# Rattus norvegicus Matr3 – Matrin-3

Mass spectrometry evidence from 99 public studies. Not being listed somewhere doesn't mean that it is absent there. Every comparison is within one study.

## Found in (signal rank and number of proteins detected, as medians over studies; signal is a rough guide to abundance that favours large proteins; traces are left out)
  R28 cells	no. 51 of 4200 (1 study)
  thymus	no. 70 of 3800 (1 study)
  INS-1 cells	no. 100 of 5000 (1 study)
  heart primordium	no. 180 of 7200 (1 study)
  primitive heart tube	no. 190 of 7100 (1 study)
  cortical neurons	no. 140 of 3300 (2 studies, 67 to 220)
  visual cortex	no. 120 of 1900 (1 study)
  INS-1 832/13 cells	no. 160 of 3200 (1 study)
  RCS cells	no. 170 of 3400 (1 study)
  oligodendrocyte precursor cells	no. 220 of 3400 (1 study)
  retina	no. 96 of 520 (2 studies, 88 to 100)
  medial amygdala	no. 300 of 4500 (1 study)
  cerebellum molecular layer	no. 370 of 5100 (1 study)
  neurointermediate lobe of pituitary	no. 450 of 7400 (2 studies, 320 to 580)
  spermatocytes	no. 350 of 4300 (1 study)
  ependymal cells	no. 180 of 1100 (1 study)
  spermatids	no. 350 of 4200 (1 study)
  atrial cardiomyocytes	no. 370 of 4400 (1 study)
  ovary	no. 280 of 2400 (1 study)
  hippocampus	no. 420 of 4600 (8 studies, middle half 390 to 500)
  medial prefrontal cortex	no. 420 of 4500 (1 study)
  cerebral cortex	no. 400 of 3900 (1 study)
  spinal dorsal horn	no. 270 of 1700 (1 study)
  neocortex	no. 370 of 3300 (1 study)
  nucleus accumbens	no. 530 of 5900 (2 studies, 370 to 690)
  cardiomyocytes	no. 440 of 4000 (3 studies, 200 to 710)
  cardiomyocyte-neuron co-culture	no. 360 of 2500 (1 study)
  lateral septum	no. 460 of 3800 (1 study)
  INS-1E cells	no. 630 of 6300 (2 studies, 360 to 900)
  testis	no. 440 of 3000 (4 studies, 360 to 760)
  heart ventricle	no. 380 of 2100 (1 study)
  astrocytes	no. 420 of 2200 (2 studies, 410 to 430)
  cerebellar white matter	no. 630 of 4900 (1 study)
  bone marrow mesenchymal stromal cells	no. 880 of 7300 (1 study)
  Sertoli cells	no. 690 of 4400 (1 study)
  frontal cortex	no. 820 of 5800 (2 studies, 520 to 1100)
  right atrium	no. 820 of 5700 (1 study)
  brain	no. 630 of 3300 (8 studies, middle half 300 to 880)
  left atrium	no. 840 of 5600 (1 study)
  C6 cells	no. 410 of 1100 (2 studies, 380 to 430)
  right ventricle	no. 1000 of 5300 (1 study)
  left ventricle	no. 1100 of 5400 (1 study)
  PC12 cells	no. 970 of 3700 (2 studies, 260 to 1700)
  spleen	no. 810 of 2600 (1 study)
  NR8383 cells	no. 1300 of 6000 (1 study)
  spinal cord	no. 1300 of 5500 (4 studies, 660 to 1800)
  lung	no. 1200 of 5100 (3 studies, 1100 to 1600)
  glomerulus	no. 1300 of 6200 (1 study)
  kidney tubules	no. 1300 of 5900 (1 study)
  colon	no. 740 of 1800 (1 study)
  prostate	no. 1100 of 3900 (1 study)
  liver	no. 1100 of 3300 (12 studies, middle half 730 to 1200)
  trigeminal ganglion	no. 1300 of 4800 (1 study)
  cultured neuronal cells	no. 1600 of 6300 (1 study)
  kidney	no. 1200 of 4000 (6 studies, 1100 to 1700)
  heart	no. 1100 of 3100 (12 studies, middle half 810 to 1300)
  submandibular gland	no. 1400 of 4700 (1 study)
  heart left ventricle	no. 1200 of 3300 (4 studies, 1100 to 1800)
  skeletal muscle	no. 1400 of 3400 (1 study)

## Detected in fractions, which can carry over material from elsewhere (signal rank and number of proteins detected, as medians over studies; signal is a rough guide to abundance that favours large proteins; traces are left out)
  INS-1E cells, nucleus	no. 140 of 9300 (1 study)
  spermatids, manchette	no. 67 of 1700 (1 study)
  forebrain, nucleus	no. 94 of 850 (1 study)
  cardiomyocytes, membranes and myofilaments	no. 210 of 1500 (1 study)
  cultured neurons, membranes	no. 260 of 2300 (1 study)
  hippocampus, synaptoneurosomes	no. 390 of 3800 (1 study)
  liver, microsomes	no. 790 of 5400 (1 study)
  L6 myoblasts, membranes	no. 960 of 6200 (1 study)
  INS-1E cells, membranes	no. 1700 of 9300 (1 study)

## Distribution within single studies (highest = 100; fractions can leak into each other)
  testis 100, brain 66, spleen 37, liver 26, down to skeletal muscle 14
  testis 100, kidney 26, lung 24, skeletal muscle 18
  fractions of INS-1E cells: nucleus 100, whole 8, membranes 3, cytoplasm 1

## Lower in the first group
  collagenase (24 h) vs untreated — precision-cut liver slices from adult Wistar rats cultured ex vivo — 1.9× (n=3)
  collagenase plus benzonase (24 h) vs untreated — precision-cut liver slices from adult Wistar rats cultured ex vivo — 2× (n=3)
  cryoapplication spinal cord injury site vs intact (15 h) — spinal cord of adult Sprague-Dawley rats — 2× (n=2)

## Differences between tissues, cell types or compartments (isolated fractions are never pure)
  brain vs liver — Rattus norvegicus — 2.1× higher (n=3)
  cytoplasm vs total lysate — Rattus norvegicus INS-1E cells — 16× lower (n=3)
  membrane fraction vs total lysate — Rattus norvegicus INS-1E cells — 2.9× lower (n=3)
  nucleus vs total lysate — Rattus norvegicus INS-1E cells — 11× higher (n=3)
  liver vs brain — Rattus norvegicus — 2.6× lower (n=8, technical repeats)
  testis vs liver, both fresh frozen — Rattus norvegicus — 4.5× higher (n=4)
  testis vs kidney — Rattus norvegicus — 3.9× higher (n=4)
  testis vs liver — Rattus norvegicus — 2.6× higher (n=3)

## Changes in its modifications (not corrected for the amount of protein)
  S188 phosphorylation (P43244): thapsigargin vs untreated — differentiated rat L6 myotubes — 2.7× higher (n=4)
  S4 phosphorylation (P43244): hyperosmotic stress vs untreated — differentiated rat L6 myotubes — 2.5× higher (n=3)